Histidine kinase 3 (AHK3) in Arabidopsis thaliana

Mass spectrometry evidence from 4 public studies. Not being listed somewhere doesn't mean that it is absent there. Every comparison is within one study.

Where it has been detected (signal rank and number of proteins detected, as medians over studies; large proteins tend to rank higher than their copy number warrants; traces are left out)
root	no. 4500 of 7100 (2 studies, 3900 to 5200)

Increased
150 mM NaCl for 2 days vs untreated, in Col-0, in seedlings of Arabidopsis thaliana Col-0: 2.2× (n=3)

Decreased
10 mM KNO3 vs 1 mM KNO3, in anac mutant, in roots of 11-day-old Arabidopsis thaliana seedlings: 1.9× (n=3)
imbibed (48 h) vs after-ripened seeds, monosomal fraction, in seeds of Arabidopsis thaliana accession Col-0: 3.7× (n=3)